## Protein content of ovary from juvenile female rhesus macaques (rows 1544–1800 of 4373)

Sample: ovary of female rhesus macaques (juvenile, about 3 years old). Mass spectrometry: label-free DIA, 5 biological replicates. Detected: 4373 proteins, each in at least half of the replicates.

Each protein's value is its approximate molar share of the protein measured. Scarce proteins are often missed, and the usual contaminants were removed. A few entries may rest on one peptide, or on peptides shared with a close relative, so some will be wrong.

| gene or accession | protein name | abundance (ppm) | seen in |
| --- | --- | --- | --- |
| DHRS7 | Dehydrogenase/reductase 7 | 45 | 5/5 |
| ARID4B | AT-rich interactive domain-containing protein 4B | 45 | 5/5 |
| SLC12A5 | Solute carrier family 12 member 5 | 45 | 4/5 |
| PAM | Peptidylglycine alpha-amidating monooxygenase | 45 | 5/5 |
| PPAT | Amidophosphoribosyltransferase | 45 | 5/5 |
| PITRM1 | Presequence protease, mitochondrial | 45 | 5/5 |
| ERI3 | ERI1 exoribonuclease 3 | 44 | 5/5 |
| IGF2 | Insulin-like growth factor 2 | 44 | 5/5 |
| F6VB85 |  | 44 | 5/5 |
| NDUFA4 | Cytochrome c oxidase subunit NDUFA4 | 44 | 5/5 |
| PFKL | ATP-dependent 6-phosphofructokinase | 44 | 5/5 |
| EIF2S1 | Eukaryotic translation initiation factor 2 subunit 1 | 44 | 5/5 |
| EGK_10897 | Ras-related protein R-Ras | 44 | 5/5 |
| ITGA9 | Integrin alpha-9 | 44 | 5/5 |
| VPS29 | Vacuolar protein sorting-associated protein 29 | 44 | 5/5 |
| SF3A3 | Splicing factor 3A subunit 3 | 44 | 5/5 |
| PSMB5 | Proteasome subunit beta | 44 | 5/5 |
| F7GX08 |  | 44 | 5/5 |
| FZD7 | Frizzled class receptor 7 | 44 | 5/5 |
| F6YSK1 | Ig-like domain-containing protein | 44 | 3/5 |
| PSMD2 | 26S proteasome non-ATPase regulatory subunit 2 | 44 | 5/5 |
| F13A1 | Coagulation factor XIII A chain | 44 | 4/5 |
| AIP | peptidylprolyl isomerase | 44 | 5/5 |
| NDUFA12 | NADH dehydrogenase [ubiquinone] 1 alpha subcomplex subunit 12 | 44 | 5/5 |
| EGK_12449 | DnaJ homolog subfamily A member 3, mitochondrial | 44 | 5/5 |
| CDK5 | Cyclin-dependent kinase 5 | 44 | 5/5 |
| DUT | Deoxyuridine 5'-triphosphate nucleotidohydrolase | 44 | 5/5 |
| EGK_21210 | SWI/SNF Subunit INI1 DNA binding domain-containing protein | 44 | 5/5 |
| DCTN3 | Dynactin subunit 3 | 43 | 5/5 |
| SERPINB6 | Serpin B6 | 43 | 5/5 |
| F7HEQ3 |  | 43 | 5/5 |
| A0A0H4LVA9 | Immunglobulin light chain variable region | 43 | 4/5 |
| MRRF | Ribosome-recycling factor, mitochondrial | 43 | 3/5 |
| PTCD2 | Pentatricopeptide repeat-containing protein 2, mitochondrial | 43 | 5/5 |
| SEPTIN8 | Septin | 43 | 5/5 |
| F7EEB8 |  | 43 | 5/5 |
| TMOD1 | Tropomodulin-1 | 43 | 5/5 |
| IFT122 | Intraflagellar transport protein 122 homolog | 43 | 5/5 |
| A0A1D5QG28 |  | 43 | 5/5 |
| TMED4 | Transmembrane emp24 domain-containing protein 4 | 43 | 5/5 |
| NTPCR | Cancer-related nucleoside-triphosphatase | 43 | 5/5 |
| MSH6 | DNA mismatch repair protein | 43 | 5/5 |
| VPS24 | Charged multivesicular body protein 3 isoform 1 | 43 | 5/5 |
| PTGFRN | Prostaglandin F2 receptor negative regulator | 43 | 5/5 |
| SF3B1 | Splicing factor 3B subunit 1 | 43 | 5/5 |
| PSMC5 | 26S proteasome regulatory subunit 8 | 43 | 5/5 |
| A0A1D5Q3F3 |  | 43 | 5/5 |
| EGK_20384 | Peptidyl-prolyl cis-trans isomerase D | 43 | 5/5 |
| LEMD2 | LEM domain-containing protein 2 | 43 | 5/5 |
| PACSIN3 | Protein kinase C and casein kinase substrate in neurons 3 | 43 | 5/5 |
| DNM3 | Dynamin-3 | 42 | 5/5 |
| A1BG | Alpha-1-B glycoprotein | 42 | 4/5 |
| EGK_02840 | Ig-like domain-containing protein | 42 | 5/5 |
| EGK_02521 | GDP-fucose protein O-fucosyltransferase 1 | 42 | 5/5 |
| A0A1D5QHI0 |  | 42 | 5/5 |
| H6PD | Hexose-6-phosphate dehydrogenase/glucose 1-dehydrogenase | 42 | 5/5 |
| PLCD1 | Phosphoinositide phospholipase C | 42 | 5/5 |
| LIMS1 | LIM and senescent cell antigen-like-containing domain protein | 42 | 5/5 |
| Mamu-B | B protein | 42 | 5/5 |
| PRPS2 | Ribose-phosphate pyrophosphokinase 2 | 42 | 5/5 |
| NUDC | Nuclear migration protein nudC | 42 | 5/5 |
| PHF2 | Lysine-specific demethylase PHF2 | 42 | 5/5 |
| TGFB1I1 | Transforming growth factor beta-1-induced transcript 1 protein | 42 | 5/5 |
| C8B | Complement component C8 beta chain | 42 | 5/5 |
| RSL1D1 | Ribosomal L1 domain-containing protein 1 | 42 | 5/5 |
| NAXD | ATP-dependent (S)-NAD(P)H-hydrate dehydratase | 42 | 5/5 |
| COPS8 | COP9 signalosome complex subunit 8 | 42 | 5/5 |
| HNMT | Histamine N-methyltransferase | 42 | 5/5 |
| ALCAM | CD166 antigen | 42 | 5/5 |
| A0A1D5QBF5 |  | 42 | 5/5 |
| F6X927 |  | 42 | 5/5 |
| EGK_14422 | Tubulin beta chain | 42 | 5/5 |
| OSBPL2 | Oxysterol-binding protein | 42 | 5/5 |
| NFYB | Nuclear transcription factor Y subunit beta | 42 | 4/5 |
| EGK_11038 | Leukocyte receptor cluster member 4 | 42 | 5/5 |
| PAWR | Pro-apoptotic WT1 regulator | 42 | 5/5 |
| A0A1D5Q7M1 |  | 42 | 5/5 |
| A0A1D5Q7J2 |  | 42 | 5/5 |
| PYGL | Alpha-1,4 glucan phosphorylase | 42 | 4/5 |
| F6ZZM5 |  | 42 | 5/5 |
| COL4A4 | Collagen type IV alpha 4 chain | 41 | 5/5 |
| DKC1 | H/ACA ribonucleoprotein complex subunit DKC1 | 41 | 5/5 |
| TINAGL1 | Tubulointerstitial nephritis antigen-like isoform 1 | 41 | 5/5 |
| MTAP | S-methyl-5'-thioadenosine phosphorylase | 41 | 5/5 |
| ELOC | Elongin-C | 41 | 5/5 |
| USP4 | Ubiquitin carboxyl-terminal hydrolase | 41 | 5/5 |
| CSNK2B | Casein kinase II subunit beta | 41 | 5/5 |
| PPP2R2A | Serine/threonine-protein phosphatase 2A 55 kDa regulatory subunit B | 41 | 5/5 |
| FHL2 | Four and a half LIM domains 2 | 41 | 5/5 |
| EGK_14912 | Tubulin-specific chaperone C | 41 | 5/5 |
| F7C5U8 |  | 41 | 5/5 |
| EGK_21395 | Ig-like domain-containing protein | 41 | 5/5 |
| APOOL | MICOS complex subunit | 41 | 5/5 |
| F7H4L0 |  | 41 | 5/5 |
| PSMD1 | 26S proteasome non-ATPase regulatory subunit 1 | 41 | 5/5 |
| A0A1D5Q6B6 | Large ribosomal subunit protein eL24 | 41 | 5/5 |
| GAR1 | H/ACA ribonucleoprotein complex subunit | 41 | 5/5 |
| PPT1 | Palmitoyl-protein thioesterase 1 | 41 | 5/5 |
| EGK_04310 | Density-regulated protein | 41 | 5/5 |
| SEPTIN11 | Septin | 41 | 5/5 |
| GRB2 | Growth factor receptor-bound protein 2 | 41 | 5/5 |
| A0A1D5QPJ3 |  | 41 | 3/5 |
| F6TM49 |  | 41 | 5/5 |
| F6XR64 |  | 41 | 5/5 |
| F7HPF0 |  | 41 | 5/5 |
| NFRKB | Nuclear factor related to kappa-B-binding protein | 40 | 5/5 |
| PRTFDC1 | Hypoxanthine phosphoribosyltransferase | 40 | 5/5 |
| ADO | 2-aminoethanethiol dioxygenase | 40 | 5/5 |
| EGK_18389 | Acylphosphatase | 40 | 5/5 |
| CDKN2C | Cyclin-dependent kinase 4 inhibitor C | 40 | 5/5 |
| EGK_19345 | Protein scribble homolog | 40 | 5/5 |
| TFG | Protein TFG isoform 1 | 40 | 5/5 |
| HPRT1 | Hypoxanthine phosphoribosyltransferase | 40 | 5/5 |
| F7GVF3 |  | 40 | 5/5 |
| SCCPDH | Saccharopine dehydrogenase-like oxidoreductase | 40 | 5/5 |
| SPTLC1 | Serine palmitoyltransferase 1 | 40 | 5/5 |
| EGK_20722 | Ku domain-containing protein | 40 | 5/5 |
| A0A1D5QJB5 |  | 40 | 5/5 |
| CRKL | Crk-like protein | 40 | 5/5 |
| VWA1 | von Willebrand factor A domain-containing protein 1 | 40 | 5/5 |
| EGK_03083 | Ran GTPase-activating protein 1 | 40 | 5/5 |
| PYCR2 | Pyrroline-5-carboxylate reductase | 40 | 5/5 |
| A0A1D5QUA3 |  | 40 | 5/5 |
| ERAP1 | Aminopeptidase | 40 | 5/5 |
| AASDHPPT | L-aminoadipate-semialdehyde dehydrogenase-phosphopantetheinyl transferase | 40 | 5/5 |
| PRKACA | cAMP-dependent protein kinase catalytic subunit alpha | 40 | 5/5 |
| HTRA2 | Serine protease HTRA2, mitochondrial | 40 | 5/5 |
| CISD2 | CDGSH iron-sulfur domain-containing protein 2 | 40 | 5/5 |
| GART | Trifunctional purine biosynthetic protein adenosine-3 | 40 | 5/5 |
| A0A1D5REF1 |  | 40 | 5/5 |
| UFD1 | Ubiquitin recognition factor in ER associated degradation 1 | 40 | 5/5 |
| CRMP1 | Dihydropyrimidinase-related protein 1 | 40 | 5/5 |
| NLRP9 | NLR family pyrin domain-containing protein 9 | 40 | 5/5 |
| A0A1D5Q0S1 |  | 40 | 5/5 |
| LAMA2 | Laminin subunit alpha-2 | 39 | 5/5 |
| ARPC1A | Actin-related protein 2/3 complex subunit | 39 | 5/5 |
| ACIN1 | Apoptotic chromatin condensation inducer in the nucleus | 39 | 5/5 |
| EGK_16567 | Microtubule-associated protein 1B | 39 | 5/5 |
| A0A1D5QUL1 |  | 39 | 5/5 |
| EGK_00311 | NADP-dependent oxidoreductase domain-containing protein | 39 | 5/5 |
| SNX9 | Sorting nexin | 39 | 5/5 |
| SMTN | Smoothelin | 39 | 5/5 |
| DERA | Deoxyribose-phosphate aldolase | 39 | 5/5 |
| FLOT1 | Flotillin | 39 | 5/5 |
| KRT18 | Keratin 18 | 39 | 5/5 |
| LIN7C | Protein lin-7 homolog | 39 | 5/5 |
| A0A1D5QE69 |  | 39 | 5/5 |
| CHID1 | Chitinase domain-containing protein 1 | 39 | 5/5 |
| PDS5B | PDS5 cohesin associated factor B | 39 | 5/5 |
| HAGH | Hydroxyacylglutathione hydrolase, mitochondrial | 39 | 5/5 |
| F7BC73 | 15-oxoprostaglandin 13-reductase | 39 | 5/5 |
| RAP1A | small monomeric GTPase | 39 | 5/5 |
| LOC693357 | Collagen alpha-4(VI) chain-like | 39 | 5/5 |
| MAP3K20 | Mitogen-activated protein kinase kinase kinase 20 | 39 | 5/5 |
| RPL32 | Ribosomal protein L32 | 39 | 5/5 |
| A0A1D5R7T5 |  | 39 | 5/5 |
| NDUFB4 | NADH dehydrogenase [ubiquinone] 1 beta subcomplex subunit 4 | 39 | 5/5 |
| DPM1 | Dolichol-phosphate mannosyltransferase subunit 1 | 39 | 5/5 |
| ND3 | NADH-ubiquinone oxidoreductase chain 3 | 39 | 5/5 |
| F7H2Z6 |  | 39 | 5/5 |
| MICAL1 | [F-actin]-monooxygenase MICAL1 | 39 | 4/5 |
| SNX5 | Sorting nexin | 39 | 5/5 |
| ASIC1 | Acid sensing ion channel subunit 1 | 39 | 5/5 |
| QTRT1 | Queuine tRNA-ribosyltransferase catalytic subunit 1 | 39 | 5/5 |
| ECHDC1 | Ethylmalonyl-CoA decarboxylase | 39 | 5/5 |
| APEH | Acylamino-acid-releasing enzyme | 38 | 5/5 |
| PDCD11 | Protein RRP5 homolog | 38 | 5/5 |
| F7HIK9 |  | 38 | 5/5 |
| F7FBU3 |  | 38 | 5/5 |
| CCAR2 | Cell cycle and apoptosis regulator 2 | 38 | 5/5 |
| H9YVE1 |  | 38 | 5/5 |
| G7NEN3 |  | 38 | 5/5 |
| TROVE2 | RNA-binding protein RO60 | 38 | 5/5 |
| PPME1 | Protein phosphatase methylesterase 1 | 38 | 5/5 |
| JAM3 | Junctional adhesion molecule C | 38 | 5/5 |
| NUDT21 | Cleavage and polyadenylation specificity factor subunit 5 | 38 | 5/5 |
| MANBA | Beta-mannosidase | 38 | 5/5 |
| BMP2K | non-specific serine/threonine protein kinase | 38 | 4/5 |
| PPP1CB | Serine/threonine-protein phosphatase | 38 | 5/5 |
| POLR2A | DNA-directed RNA polymerase subunit | 38 | 5/5 |
| OSTF1 | Osteoclast-stimulating factor 1 | 38 | 5/5 |
| TP53RK | non-specific serine/threonine protein kinase | 38 | 5/5 |
| F12 | Coagulation factor XII | 38 | 5/5 |
| F6XAG6 |  | 38 | 5/5 |
| AES | Amino-terminal enhancer of split isoform b | 38 | 4/5 |
| PC | Pyruvate carboxylase | 38 | 5/5 |
| EGK_09507 | AFG3-like protein 2 | 38 | 5/5 |
| FKBP10 | peptidylprolyl isomerase | 38 | 5/5 |
| ABLIM1 | Actin binding LIM protein 1 | 38 | 5/5 |
| F7D7T3 |  | 38 | 5/5 |
| PIN1 | Peptidyl-prolyl cis-trans isomerase | 38 | 5/5 |
| NFIC | Nuclear factor 1 | 38 | 5/5 |
| LRRC59 | Leucine-rich repeat-containing protein 59 | 38 | 5/5 |
| GNAI1 | Guanine nucleotide-binding protein G(i) subunit alpha-1 | 38 | 5/5 |
| PTGR2 | Prostaglandin reductase 2 | 37 | 5/5 |
| DPY30 | Protein dpy-30 homolog | 37 | 5/5 |
| A0A1D5RAX2 |  | 37 | 5/5 |
| DBNL | Drebrin-like protein | 37 | 5/5 |
| LUC7L2 | RNA-binding protein Luc7-like | 37 | 5/5 |
| A0A1D5QQJ6 |  | 37 | 5/5 |
| F6Z6Q9 |  | 37 | 5/5 |
| F7ALX8 |  | 37 | 5/5 |
| DNAJA1 | DnaJ homolog subfamily A member 1 | 37 | 5/5 |
| A0A1D5QMK7 |  | 37 | 4/5 |
| A0A1D5Q1E8 |  | 37 | 4/5 |
| A0A1D5QXN2 |  | 37 | 5/5 |
| TSFM | Elongation factor Ts, mitochondrial | 37 | 5/5 |
| SEPHS1 | Selenide, water dikinase 1 | 37 | 5/5 |
| F7HKR1 |  | 37 | 5/5 |
| TBCD | Tubulin-specific chaperone D | 37 | 5/5 |
| ARHGEF2 | Rho guanine nucleotide exchange factor 2 | 37 | 5/5 |
| LOC711061 | Alcohol dehydrogenase 1B (class I), beta polypeptide | 37 | 5/5 |
| F6RW81 |  | 37 | 4/5 |
| OSBP | Oxysterol-binding protein | 37 | 5/5 |
| PAK2 | non-specific serine/threonine protein kinase | 37 | 5/5 |
| KTN1 | Kinectin 1 | 37 | 5/5 |
| EGK_09014 | Cytoglobin | 37 | 5/5 |
| WASF2 | Wiskott-Aldrich syndrome protein family member | 36 | 5/5 |
| CKAP4 | Cytoskeleton-associated protein 4 | 36 | 4/5 |
| USP7 | Ubiquitin carboxyl-terminal hydrolase 7 | 36 | 5/5 |
| A0A1D5Q9P4 |  | 36 | 5/5 |
| A0A1D5QEH5 |  | 36 | 5/5 |
| RBMS3 | RNA binding motif single stranded interacting protein 3 | 36 | 4/5 |
| CYFIP1 | Cytoplasmic FMR1-interacting protein 1 isoform a | 36 | 5/5 |
| H9FRU4 |  | 36 | 5/5 |
| EPN1 | Epsin 1 | 36 | 5/5 |
| G6PD | Glucose-6-phosphate 1-dehydrogenase | 36 | 5/5 |
| F7GQ51 |  | 36 | 5/5 |
| CFDP1 | Craniofacial development protein 1 | 36 | 5/5 |
| F7FG46 | Thioredoxin domain-containing protein 12 | 36 | 5/5 |
| EGK_11055 | NLR family pyrin domain containing 7 | 36 | 5/5 |
| QKI | KH domain-containing RNA-binding protein QKI | 36 | 5/5 |
| ACOT9 | Acyl-CoA thioesterase 9 | 36 | 5/5 |
| TMEM205 | Transmembrane protein 205 | 36 | 5/5 |
| RNPEP | Aminopeptidase B | 36 | 5/5 |
| CA1 | Carbonic anhydrase | 36 | 5/5 |
| A0A1D5QKA9 |  | 36 | 5/5 |
| PFAS | Phosphoribosylformylglycinamidine synthase | 36 | 5/5 |
| EGK_10308 | procollagen galactosyltransferase | 36 | 5/5 |
| ITGA1 | Integrin alpha-1 | 36 | 5/5 |
| EGK_02217 | Laminin subunit alpha-5 | 36 | 3/5 |
| ANO6 | Anoctamin | 36 | 5/5 |
| F7DWN8 | Isochorismatase domain containing 2 | 36 | 5/5 |
| A0A1D5R8E2 |  | 36 | 5/5 |
| RBM45 | RNA-binding protein 45 | 36 | 4/5 |
| EEF1A2 | Elongation factor 1-alpha | 36 | 4/5 |
| PITPNB | Phosphatidylinositol transfer protein beta isoform | 35 | 5/5 |
| SLMAP | Sarcolemmal membrane-associated protein | 35 | 5/5 |
| E2F4 | E2F transcription factor 4 | 35 | 5/5 |
| A0A1D5QJD6 |  | 35 | 5/5 |
| H1FX | Histone H1x | 35 | 5/5 |
| NDST1 | N-deacetylase and N-sulfotransferase 1 | 35 | 5/5 |
| NUP43 | Nucleoporin 43 | 35 | 5/5 |
| EGK_09754 | Serpin domain-containing protein | 35 | 5/5 |
| SCN3A | Sodium channel protein | 35 | 3/5 |
| EGK_08854 | C-type mannose receptor 2 | 35 | 5/5 |
| EGK_05469 | Mannosyl-oligosaccharide glucosidase | 35 | 5/5 |